== Os09g0538800 (Os09g0538800 protein), Oryza sativa [Q69JE2] ==

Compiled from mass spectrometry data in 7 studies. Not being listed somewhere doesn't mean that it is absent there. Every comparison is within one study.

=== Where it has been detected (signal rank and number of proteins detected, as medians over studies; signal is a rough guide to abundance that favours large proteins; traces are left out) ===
shoot	#1600 of 4300 (1 study)
seed	#1900 of 6000 (1 study)
shoot (Oryza sativa with Rhizoctonia solani)	#1700 of 4300 (1 study)
seedling	#2100 of 4200 (1 study)
leaf	#3100 of 7700 (4 studies, 2100 to 5200)

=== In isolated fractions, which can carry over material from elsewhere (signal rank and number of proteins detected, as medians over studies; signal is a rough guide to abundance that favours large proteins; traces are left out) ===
etiolated seedling, plasma membrane	#260 of 1500 (1 study)
leaf, plasma membrane	#330 of 2000 (1 study)
leaf sheath, plasma membrane	#510 of 1900 (1 study)
shoot, extracellular vesicles	#1100 of 3900 (1 study)